# Neutral lipids and ceramides in human MCF-7 breast cancer cells after 7 days of 1 nM giredestrant versus DMSO

MCF-7 cells are estrogen receptor-positive human breast cancer cells. They were treated for 7 days with 1 nM giredestrant, an oral selective estrogen receptor degrader, or with DMSO vehicle. The authors study whether such treatment shifts cellular lipids toward polyunsaturated fatty acids, which are the substrates of the lipid peroxidation that drives ferroptosis. Triacylglycerols are reported as one identified fatty acid plus the summed composition of the remaining two chains.

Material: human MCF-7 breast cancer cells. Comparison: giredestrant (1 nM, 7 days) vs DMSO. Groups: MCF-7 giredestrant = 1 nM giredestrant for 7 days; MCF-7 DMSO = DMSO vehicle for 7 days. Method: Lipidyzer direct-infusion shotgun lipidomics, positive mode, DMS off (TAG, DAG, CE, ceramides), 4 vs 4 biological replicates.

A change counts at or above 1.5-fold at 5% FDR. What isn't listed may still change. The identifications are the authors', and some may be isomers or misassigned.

Of 457 compounds compared, 237 were higher and 16 lower in “MCF-7 giredestrant” than in “MCF-7 DMSO”.

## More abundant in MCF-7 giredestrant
TG 20:4_36:0: 5.8-fold, 4/4 agree; TG 20:4_34:0: 5.5-fold, 4/4 agree; TG 20:4_38:4: 4.8-fold, 4/4 agree; TG 20:4_32:0: 4.5-fold, 4/4 agree; TG 22:5_34:0: 4.3-fold, 4/4 agree; TG 20:4_36:3: 4.1-fold, 4/4 agree; TG 18:0_38:4: 4.1-fold, 4/4 agree; TG 20:4_36:1: 4.1-fold, 4/4 agree; TG 22:5_32:0: 4-fold, 4/4 agree; TG 20:3_34:0: 4-fold, 4/4 agree; TG 20:5_32:0: 3.8-fold, 4/4 agree; TG 20:4_35:1: 3.7-fold, 4/4 agree; TG 20:3_36:1: 3.7-fold, 4/4 agree; TG 20:4_34:1: 3.7-fold, 4/4 agree.
TG 16:0_38:5: 3.7-fold, 4/4 agree; TG 20:3_32:0: 3.6-fold, 4/4 agree; TG 18:0_40:6: 3.6-fold, 4/4 agree; TG 16:0_38:4: 3.6-fold, 4/4 agree; TG 20:5_34:0: 3.5-fold, 4/4 agree; TG 18:2_38:4: 3.5-fold, 4/4 agree; TG 16:0_40:6: 3.5-fold, 4/4 agree; TG 22:5_36:1: 3.5-fold, 4/4 agree; TG 22:5_34:1: 3.5-fold, 4/4 agree; TG 20:5_34:1: 3.4-fold, 4/4 agree; TG 20:4_33:1: 3.3-fold, 4/4 agree; TG 18:0_36:3: 3.3-fold, 4/4 agree; TG 20:4_30:0: 3.3-fold, 4/4 agree; TG 18:0_38:5: 3.3-fold, 4/4 agree.
TG 22:5_30:0: 3.3-fold, 4/4 agree; TG 20:3_34:1: 3.3-fold, 4/4 agree; TG 18:2_34:0: 3.2-fold, 4/4 agree; TG 20:4_36:4: 3.2-fold, 4/4 agree; TG 22:5_36:3: 3.1-fold, 4/4 agree; TG 22:6_34:0: 3.1-fold, 4/4 agree; TG 18:2_32:0: 3-fold, 4/4 agree; TG 22:4_34:0: 3-fold, 4/4 agree; TG 22:4_32:0: 2.9-fold, 4/4 agree; TG 20:3_36:3: 2.8-fold, 4/4 agree; TG 18:0_38:6: 2.8-fold, 4/4 agree; TG 22:5_32:1: 2.8-fold, 4/4 agree; TG 18:2_38:5: 2.8-fold, 4/4 agree; TG 20:3_30:0: 2.7-fold, 4/4 agree.
TG 18:2_36:1: 2.7-fold, 4/4 agree; TG 20:5_36:1: 2.7-fold, 4/4 agree; TG 16:0_36:3: 2.7-fold, 4/4 agree; TG 20:0_36:3: 2.7-fold, 4/4 agree; TG 20:4_32:1: 2.7-fold, 4/4 agree; TG 18:0_36:4: 2.7-fold, 4/4 agree; TG 22:6_32:0: 2.7-fold, 4/4 agree; TG 20:3_32:1: 2.7-fold, 4/4 agree; TG 22:6_36:1: 2.7-fold, 4/4 agree; TG 14:0_28:0: 2.6-fold, 4/4 agree; TG 20:5_32:1: 2.6-fold, 4/4 agree; TG 16:0_40:5: 2.6-fold, 4/4 agree; TG 16:0_36:4: 2.6-fold, 4/4 agree; TG 16:0_40:7: 2.5-fold, 4/4 agree.
TG 18:0_34:3: 2.5-fold, 4/4 agree; TG 18:0_33:1: 2.5-fold, 4/4 agree; TG 22:5_38:6: 2.5-fold, 4/4 agree; TG 18:2_38:1: 2.4-fold, 4/4 agree; TG 16:0_42:7: 2.4-fold, 4/4 agree; TG 20:5_36:2: 2.4-fold, 4/4 agree; TG 18:2_34:1: 2.4-fold, 4/4 agree; TG 18:1_38:4: 2.4-fold, 4/4 agree; TG 18:0_38:3: 2.4-fold, 4/4 agree; TG 22:6_34:1: 2.4-fold, 4/4 agree; TG 18:0_36:1: 2.4-fold, 4/4 agree; TG 22:6_33:1: 2.4-fold, 4/4 agree; TG 18:0_34:1: 2.4-fold, 4/4 agree; TG 14:0_38:4: 2.4-fold, 4/4 agree.
TG 14:0_38:6: 2.4-fold, 4/4 agree; TG 18:2_35:1: 2.4-fold, 4/4 agree; TG 16:0_34:3: 2.4-fold, 4/4 agree; TG 18:2_36:0: 2.4-fold, 4/4 agree; TG 18:2_36:3: 2.3-fold, 4/4 agree; TG 20:4_36:2: 2.3-fold, 4/4 agree; TG 18:0_35:1: 2.3-fold, 4/4 agree; TG 18:0_32:0: 2.3-fold, 4/4 agree; TG 16:0_32:0: 2.3-fold, 4/4 agree; Hex2Cer 24:0: 2.3-fold, 4/4 agree; TG 20:4_38:2: 2.3-fold, 4/4 agree; TG 20:3_38:5: 2.3-fold, 4/4 agree; TG 22:4_34:1: 2.3-fold, 4/4 agree; TG 14:0_38:5: 2.3-fold, 4/4 agree.
TG 20:3_36:2: 2.3-fold, 4/4 agree; TG 16:0_38:6: 2.3-fold, 4/4 agree; TG 20:4_34:2: 2.3-fold, 4/4 agree; TG 16:0_34:0: 2.3-fold, 4/4 agree; TG 16:0_37:3: 2.3-fold, 4/4 agree; TG 16:0_28:0: 2.3-fold, 4/4 agree; Cer 18:0;O2/22:0: 2.3-fold, 4/4 agree; TG 18:1_38:5: 2.2-fold, 4/4 agree; TG 16:1_38:5: 2.2-fold, 4/4 agree; CE 22:5: 2.2-fold, 4/4 agree; TG 22:4_30:0: 2.2-fold, 4/4 agree; TG 22:6_30:0: 2.2-fold, 4/4 agree; TG 20:4_31:0: 2.2-fold, 4/4 agree; TG 16:1_38:4: 2.2-fold, 4/4 agree.
TG 18:2_38:3: 2.2-fold, 4/4 agree; TG 22:5_36:2: 2.2-fold, 4/4 agree; TG 14:0_36:4: 2.2-fold, 4/4 agree; TG 16:0_33:1: 2.2-fold, 4/4 agree; TG 18:0_28:0: 2.1-fold, 4/4 agree; TG 18:0_31:0: 2.1-fold, 4/4 agree; TG 22:5_34:2: 2.1-fold, 4/4 agree; TG 18:0_30:0: 2.1-fold, 4/4 agree; TG 17:0_36:3: 2.1-fold, 4/4 agree; TG 20:5_34:2: 2.1-fold, 4/4 agree; TG 16:0_35:1: 2.1-fold, 4/4 agree; TG 16:0_34:1: 2.1-fold, 4/4 agree; TG 16:0_38:3: 2.1-fold, 4/4 agree; TG 14:0_30:0: 2.1-fold, 4/4 agree.
TG 16:0_39:1: 2.1-fold, 4/4 agree; TG 20:1_36:4: 2.1-fold, 4/4 agree; TG 16:0_36:1: 2.1-fold, 4/4 agree; TG 18:2_30:0: 2.1-fold, 4/4 agree; TG 20:3_34:2: 2.1-fold, 4/4 agree; TG 18:2_36:4: 2.1-fold, 4/4 agree; TG 20:0_32:0: 2.1-fold, 4/4 agree; TG 15:0_36:3: 2.1-fold, 4/4 agree; TG 15:0_34:0: 2.1-fold, 4/4 agree; TG 12:0_32:0: 2-fold, 4/4 agree; TG 16:0_35:2: 2-fold, 4/4 agree; TG 20:0_34:1: 2-fold, 4/4 agree; TG 18:3_36:1: 2-fold, 4/4 agree; TG 16:0_30:0: 2-fold, 4/4 agree.
TG 14:0_36:3: 2-fold, 4/4 agree; TG 16:1_40:6: 2-fold, 4/4 agree; TG 16:0_33:0: 2-fold, 4/4 agree; TG 16:1_36:0: 2-fold, 4/4 agree; TG 16:1_36:4: 2-fold, 4/4 agree; TG 16:1_34:0: 2-fold, 4/4 agree; TG 20:3_34:3: 2-fold, 4/4 agree; TG 16:0_40:8: 2-fold, 4/4 agree; TG 14:0_32:0: 1.9-fold, 4/4 agree; TG 18:0_32:1: 1.9-fold, 4/4 agree; TG 18:1_36:4: 1.9-fold, 4/4 agree; TG 18:3_34:1: 1.9-fold, 4/4 agree; TG 17:0_36:4: 1.9-fold, 4/4 agree; TG 18:2_33:1: 1.9-fold, 4/4 agree.
TG 14:0_34:0: 1.9-fold, 4/4 agree; TG 16:0_31:1: 1.9-fold, 4/4 agree; TG 14:0_26:0: 1.9-fold, 4/4 agree; TG 16:0_40:4: 1.9-fold, 4/4 agree; Cer 18:1;O2/22:0: 1.9-fold, 4/4 agree; TG 18:0_36:2: 1.9-fold, 4/4 agree; TG 16:0_37:4: 1.9-fold, 4/4 agree; DG 16:0_20:4: 1.9-fold, 4/4 agree; TG 18:2_32:1: 1.9-fold, 4/4 agree; TG 18:1_34:0: 1.9-fold, 4/4 agree; TG 20:2_36:3: 1.9-fold, 4/4 agree; TG 18:0_34:4: 1.9-fold, 4/4 agree; TG 16:0_38:0: 1.9-fold, 4/4 agree; TG 14:0_36:5: 1.8-fold, 4/4 agree.
TG 14:1_32:0: 1.8-fold, 4/4 agree; TG 18:0_34:2: 1.8-fold, 4/4 agree; CE 22:4: 1.8-fold, 4/4 agree; TG 18:0_33:0: 1.8-fold, 4/4 agree; TG 12:0_30:0: 1.8-fold, 4/4 agree; TG 16:1_38:6: 1.8-fold, 4/4 agree; TG 14:1_34:0: 1.8-fold, 4/4 agree; TG 15:0_34:1: 1.8-fold, 4/4 agree; TG 18:1_38:0: 1.8-fold, 4/4 agree; TG 18:1_36:3: 1.8-fold, 4/4 agree; TG 20:0_36:2: 1.8-fold, 4/4 agree; TG 12:0_34:0: 1.8-fold, 4/4 agree; TG 17:0_36:1: 1.8-fold, 4/4 agree; TG 16:1_32:0: 1.8-fold, 4/4 agree.
Cer 18:1;O2/20:0: 1.8-fold, 4/4 agree; TG 18:1_32:0: 1.8-fold, 4/4 agree; TG 15:0_32:1: 1.8-fold, 4/4 agree; TG 14:0_31:0: 1.8-fold, 4/4 agree; TG 16:0_33:2: 1.8-fold, 4/4 agree; Cer 18:0;O2/24:0: 1.7-fold, 4/4 agree; TG 18:2_37:1: 1.7-fold, 4/4 agree; TG 14:0_36:0: 1.7-fold, 4/4 agree; TG 22:6_32:1: 1.7-fold, 4/4 agree; TG 16:0_32:1: 1.7-fold, 4/4 agree; TG 12:0_36:1: 1.7-fold, 4/4 agree; TG 17:0_34:0: 1.7-fold, 4/4 agree; TG 15:0_36:1: 1.7-fold, 4/4 agree; TG 14:0_34:3: 1.7-fold, 4/4 agree.
DG 16:0_22:5: 1.7-fold, 4/4 agree; DG 16:0_20:3: 1.7-fold, 4/4 agree; TG 16:0_26:0: 1.7-fold, 4/4 agree; TG 18:1_37:4: 1.7-fold, 4/4 agree; TG 22:4_32:1: 1.7-fold, 4/4 agree; TG 16:0_38:1: 1.7-fold, 4/4 agree; TG 16:0_42:6: 1.7-fold, 4/4 agree; TG 16:0_31:0: 1.6-fold, 4/4 agree; TG 18:2_28:0: 1.6-fold, 4/4 agree; TG 20:1_36:3: 1.6-fold, 4/4 agree; TG 18:2_35:2: 1.6-fold, 4/4 agree; TG 18:0_30:1: 1.6-fold, 4/4 agree; TG 16:0_36:2: 1.6-fold, 4/4 agree; TG 22:6_36:2: 1.6-fold, 4/4 agree.
TG 18:2_36:2: 1.6-fold, 4/4 agree; TG 20:2_34:0: 1.6-fold, 4/4 agree; TG 18:2_38:2: 1.6-fold, 4/4 agree; TG 16:0_32:3: 1.6-fold, 4/4 agree; TG 20:2_32:0: 1.6-fold, 4/4 agree; TG 18:1_33:1: 1.6-fold, 4/4 agree; TG 20:0_32:1: 1.6-fold, 4/4 agree; DG 16:0_20:5: 1.6-fold, 4/4 agree; TG 16:0_29:0: 1.6-fold, 4/4 agree; TG 22:5_34:3: 1.6-fold, 4/4 agree; TG 18:1_31:0: 1.6-fold, 4/4 agree; TG 16:0_37:2: 1.6-fold, 4/4 agree; TG 14:0_33:0: 1.6-fold, 4/4 agree; TG 14:0_33:1: 1.6-fold, 4/4 agree.
TG 16:1_36:3: 1.6-fold, 4/4 agree; TG 15:0_34:2: 1.6-fold, 4/4 agree; TG 12:0_34:1: 1.6-fold, 4/4 agree; TG 18:1_40:5: 1.6-fold, 4/4 agree; TG 14:0_32:1: 1.6-fold, 4/4 agree; TG 18:0_36:5: 1.6-fold, 4/4 agree; TG 16:0_34:2: 1.5-fold, 4/4 agree; TG 18:0_32:3: 1.5-fold, 4/4 agree; Cer 18:1;O2/24:0: 1.5-fold, 4/4 agree; Cer 18:0;O2/22:1: 1.5-fold, 4/4 agree; TG 16:0_37:1: 1.5-fold, 4/4 agree; TG 16:0_30:1: 1.5-fold, 4/4 agree; TG 18:0_32:2: 1.5-fold, 4/4 agree; TG 16:0_40:1: 1.5-fold, 4/4 agree.
TG 17:0_32:0: 1.5-fold, 4/4 agree; TG 18:2_30:1: 1.5-fold, 4/4 agree; TG 18:1_37:3: 1.5-fold, 4/4 agree; TG 14:0_38:3: 1.5-fold, 4/4 agree; TG 20:0_34:2: 1.5-fold, 4/4 agree; TG 22:5_38:5: 1.5-fold, 4/4 agree; TG 14:1_30:0: 1.5-fold, 4/4 agree; TG 18:1_36:1: 1.5-fold, 4/4 agree; TG 12:0_32:1: 1.5-fold, 4/4 agree; TG 12:0_36:4: 1.5-fold, 4/4 agree; TG 18:1_33:0: 1.5-fold, 4/4 agree; TG 18:2_37:2: 1.5-fold, 4/4 agree; TG 16:0_28:1: 1.5-fold, 4/4 agree.

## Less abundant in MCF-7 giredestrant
TG 18:2_33:3: 2.7-fold, 4/4 agree; HexCer with a 26:1 acyl chain: 2.7-fold, 4/4 agree; DG 16:1_18:1: 2.4-fold, 4/4 agree; DG 18:1_20:1: 2.3-fold, 4/4 agree; DG 16:1_16:1: 2.1-fold, 4/4 agree; Cer 18:1;O2/26:1: 2.1-fold, 4/4 agree; DG 18:1_18:1: 2-fold, 4/4 agree; HexCer 18:1;O2/14:0: 2-fold, 4/4 agree; DG 14:1_18:1: 1.9-fold, 4/4 agree; DG 18:1_20:2: 1.8-fold, 4/4 agree; TG 18:1_28:2: 1.7-fold, 4/4 agree; HexCer with a 24:1 acyl chain: 1.6-fold, 4/4 agree; HexCer 18:1;O2/16:0: 1.6-fold, 4/4 agree; TG 18:1_30:2: 1.6-fold, 4/4 agree; DG 14:0_16:1: 1.6-fold, 4/4 agree; DG 14:1_16:0: 1.5-fold, 4/4 agree.

Triacylglycerols carrying arachidonate (20:4), 20:3, 20:5 or 22:5 rise about two- to six-fold. The falling species are mainly diacylglycerols with monounsaturated chains (16:1, 18:1, 20:1) and some hexosylceramides. Together these point to a shift from monounsaturated toward polyunsaturated acyl chains in stored lipids.